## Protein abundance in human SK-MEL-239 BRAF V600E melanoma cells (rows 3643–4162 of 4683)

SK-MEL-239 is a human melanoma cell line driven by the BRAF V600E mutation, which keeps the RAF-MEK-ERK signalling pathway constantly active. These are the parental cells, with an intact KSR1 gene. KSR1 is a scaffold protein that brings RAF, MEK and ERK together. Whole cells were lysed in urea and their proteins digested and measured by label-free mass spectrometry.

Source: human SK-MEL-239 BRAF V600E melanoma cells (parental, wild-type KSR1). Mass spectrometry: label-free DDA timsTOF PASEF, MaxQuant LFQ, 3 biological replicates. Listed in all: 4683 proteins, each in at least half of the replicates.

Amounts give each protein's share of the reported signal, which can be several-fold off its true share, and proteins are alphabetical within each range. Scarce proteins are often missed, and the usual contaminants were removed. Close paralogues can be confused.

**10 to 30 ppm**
AAMP
ABCB7
ABCC2
ABT1
ACBD6
ACSF2
ADAM9
AGPAT5
AKT1S1
ALG9
AMDHD2
AMOTL1
ANAPC2
ANAPC4
ANAPC5
ANKLE2
ANKMY2
ANO10
AP3M2
AP5Z1
APAF1
APOL2
ARAP1
ARFIP2
ARHGAP12
ARHGAP21
ARHGEF10
ARHGEF18
ARMC8
ASAP1
ASCC1
ASMTL
ASRGL1
ATAD1
ATG5
ATP2B1
ATR
BACC1
BCAS1
BCL2
BET1
BIRC5
BIRC6
BIRC7
BLM
BOLA3
BTAF1
BUB1
C1orf50
C5orf24
C6orf120
CA14
CADM1
CAMSAP2
CASC3
CCDC175
CCDC91
CCDC93
CCNL2
CCNY
CDC26
CDK5RAP1
CDK7
CDK9
CDS2
CEBPB
CEP41
CEPT1
CERS1
CFAP20
CFAP298
CFAP36
CHCHD6
CHMP2A
CHMP6
CLASP2
CLASRP
CLCN3
CLK3
CMTR1
CNNM3
CNOT7
CNPY4
COG1
COG2
COG7
COG8
COMMD10
CPQ
CREM
CRYBG1
CSNK1A1/CSNK1A1L
CTPS2
CUL5
CYTH1/CYTH2/CYTH3
DAGLB
DBN1
DCK
DCTD
DCUN1D5
DDX28
DDX31
DDX51
DDX59
DEGS1
DENND10/DENND10P1
DENND6A
DERA
DHX40
DHX8
DIMT1
DIS3L2
DLGAP5
DMAP1
DMXL1
DNAJA4
DNAJC1
DNAJC19
DNAJC25
DNTTIP1
DOCK1
DOCK9
DPM3
DPY19L1
DTX3L
DUS2
E2F3
ECM1
EED
EHBP1L1
EIF4ENIF1
ELF1
ELMO2
ELMOD2
ELOA
ELOVL1
EMC10
ENDOG
ENOSF1
EPB41
ERAL1
ERI1
ESRRA/ESRRB
EXD2
EXOC1
EXOC2
EXOC3
EXOC6B
EXOC7
EXOSC9
FABP7
FAM210A
FASTKD5
FCF1
FHIP2A
FKBP7
FMN1
FNBP4
FOSL2
FRMD6
FRYL
FUCA1
FUCA2
GABPA
GALNT1
GAMT
GAS7
GATC
GATD1
GCAT
GCC1
GCLC
GDAP2
GEMIN6
GFM2
GIT2
GJB1
GLRX2
GLUD2
GLUL
GLYR1
GMPPA
GMPR2
GOPC
GPATCH8
GPR180
GRAMD4
GTF2H1
GTF2H2C/GTF2H2
GTF3C2
GTSE1
HACL1
HAUS1
HAUS6
HDAC4
HDHD3
HEATR5A
HELZ
HERC2
HIP1R
HMBS
HMGXB4
HSPA13
HSPG2
HUS1
ICMT
IGFBP7
IKBIP
IMPDH1
INPPL1
INTS11
INTS12
INTS5
INTS7
IPO13
IREB2
IRF2BP1
ISYNA1
ITCH
ITGA2
ITGA3
ITGB8
ITPRIP
JAK1
KAT7
KAZN
KCMF1
KCTD5
KIAA0930
KIAA1143
KIF1C
KIF20A
KIF22
KIF3B
KIRREL1
KIT
KNOP1
LAMA1
LAMTOR4
LANCL1
LCLAT1
LCMT1
LEF1
LGALS8
LIMD1
LMBRD1
LONP2
LPIN1
LRRC57
MAGEA1
MAN1A2
MAP4K3
MAP7D3
MAPKAPK3
MAZ
MBNL2
MEAF6
MED1
MED12
MED31
MED8
MEF2D
MELTF
METTL13
METTL14
MGME1
MICAL3
MINK1
MLST8
MON2
MORC2
MORC3
MPC2
MPHOSPH6
MRPL18
MRPL22
MRPL35
MRPS15
MRPS24
MRPS30
MSTO1
MTCH1
MTFR1L
MTHFS
MTIF2
MVK
MYO18A
N4BP1
NAA30
NABP2
NADK2
NCKIPSD
NDUFB7
NECAP1
NEDD4
NELFA
NELFCD
NGLY1
NIT1
NKIRAS2
NMT2
NOL8
NR3C1
NR4A3
NT5C
NT5E
NUB1
NUDT15
NUF2
NUP42
NXT1
OCRL
ORC3
OTUD4
OTUD5
OXSM
PCCA
PCCB
PDE6D
PDK3
PFKFB3
PHF14
PIGT
PINX1/SOX7
PIPSL
PITHD1
PITPNM1
PKNOX2
PLEKHF1
PLEKHM2
PLOD2
PMM2
PNKP
POGLUT1
POLR1H
POLR3F
PPIC
PPIE
PPM1B
PRCP
PRKACB
PRNP
PRORP
PRPF18
PRR11
PSME4
PTCD1
PTGR2
PTGR3
PTRH1
PURA
PUS1
PVR
PYCR3
QSOX2
RAB23
RAB4A
RABGAP1
RABIF
RAD17
RAD51
RALB
RALBP1
RBBP5
RBBP6
RBBP9
RBFOX2
RBM45
RBM7
RBPMS
RDH14
RETREG3
RFX1
RILPL1
RMND5A
RNF14
RNF2
RP9
RPP38
RPRD1A
RPRD2
RPS19BP1
RRP36
RTF1
RYBP
SAP30BP
SCAF1
SCNM1
SDSL
SEC11C
SEC24D
SEMA4C
SHCBP1
SIRT6
SLAIN2
SLBP
SLC26A6
SLC39A6
SLC9A6
SLX9
SMC6
SNAP25
SNF8
SNRNP27
SNX17
SNX18
SORBS1
SPAG5
SPAG7
SPG7
SPINDOC
SPTY2D1
SRBD1
SRPK2
SSNA1
ST8SIA2
STAT5B/STAT5A
STAT6
STAU2
STEEP1
STRBP
STRN3
STXBP6
SUN1
SYF2
TAF6L
TAP1
TAX1BP1
TBC1D10B
TBC1D13
TBC1D5
TBPL1
TCEAL4
TEAD1/TEAD4/TEAD2/…
TFIP11
TGFBR1
THEM4
TIMELESS
TIMM10B
TIMM23/TIMM23B
TIMM8B
TIMMDC1
TJAP1
TKFC
TM9SF1
TMEM106B
TMEM11
TMEM237
TMEM68
TMEM70
TMF1
TMTC3
TOM1L1
TONSL
TOX4/TOX/TOX3
TP53BP2
TRABD
TRADD
TRAFD1
TRAPPC12
TRAPPC8
TRIM26
TRIM33
TRMT5
TTI1
TTI2
TTYH3
TUSC2
TXNL4A
TYW3
UBE2E1
UBR5
UFSP2
UGCG
UGT8
ULK3
UPF3B
USP11
USP36
USP42
USP47
UTP11
UTP25
VANGL1
VEZF1
VPS13C
VPS33A
VPS36
VPS50
VPS52
VTI1B
VWA8
WAPL
WARS2
WASH3P/WASH2P/WASHC1
WASHC3
WASHC5
WBP4
WDR13
WDR37
WDR4
WDR59
WDR70
WDR81
WIPI1
WRAP53
YAE1
YIPF3
YJU2
ZC3H7B
ZCCHC9
ZDHHC5
ZFYVE19
ZNF106
ZNF330
ZNF512
ZNF569
ZNF787
ZWILCH
ZWINT